Anionic phospholipids and gangliosides in mildly diseased tricuspid aortic valve tissue from women

Mildly diseased regions were dissected from tricuspid aortic valves of female patients undergoing valve replacement for severe aortic stenosis. A targeted LC-SRM assay in negative ion mode measured phosphatidylserines, phosphatidylinositols, phosphatidylglycerols, cardiolipins, GM3 gangliosides and their lyso forms against class-matched internal standards. This panel covers only these classes, not the whole valve lipidome.

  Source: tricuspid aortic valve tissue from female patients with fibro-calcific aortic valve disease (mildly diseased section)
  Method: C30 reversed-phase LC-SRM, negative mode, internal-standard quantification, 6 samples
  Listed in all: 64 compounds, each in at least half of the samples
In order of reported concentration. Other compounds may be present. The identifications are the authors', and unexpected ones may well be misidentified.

PS 18:0_18:1; PI 18:0_20:4; PS 18:0_22:6; PS 18:0_22:4; PS 18:0_20:4; PS 18:0_22:5; PS 18:0_20:3; PI 18:1_20:4; PI 16:0_20:4; PS 18:1_20:1; PI 18:0_18:1; PI 16:0_18:1.
PS 18:0_18:2; PI 18:1_18:1; PS 18:1_22:1; GM3 42:1;O2; PS 16:0_18:1; GM3 42:2;O2; PI 18:0_20:3; CL 72:8; PG 18:1_18:1; CL 72:7; PI 16:0_18:2; PG 16:0_18:1.
PI 18:0_22:5; PI 18:0_22:4; GM3 40:1;O2; PI 17:0_20:4; GM3 18:1;O2/16:0; CL 72:6; PI 18:0_22:6; PS 16:0_18:0; GM3 41:1;O2; PG 18:1_22:6; PI 16:0_16:0; GM3 18:1;O2/18:0.
PG 18:1_20:4; PG 18:1_22:5; CL 74:10; PI 16:0_16:1; CL 70:7; PG 18:1_22:4; GM3 40:2;O2; PI 16:0_22:6; GM3 38:1;O2; PG 18:2_22:6; LPI 18:0; GM3 44:2;O2.
GM3 39:1;O2; PI 17:0_18:2; GM3 40:0;O2: found in 5 of 6; GM3 44:1;O2; LPS 18:0; PG 20:4_20:4; GM3 38:2;O2; GM3 36:2;O2; PI 20:4_20:4; LPS 18:1; GM3 34:0;O2; GM3 34:2;O2.
GM3 36:0;O2: found in 5 of 6; LPI 18:1; LPI 20:4; LPS 20:4.

Within this panel, PS 18:0_18:1 leads, followed by PI 18:0_20:4, the usual arachidonate-containing inositol lipid of mammalian cells. Next come PS species pairing stearate with polyunsaturated chains. GM3 42:1;O2 and 42:2;O2 are the most prominent gangliosides.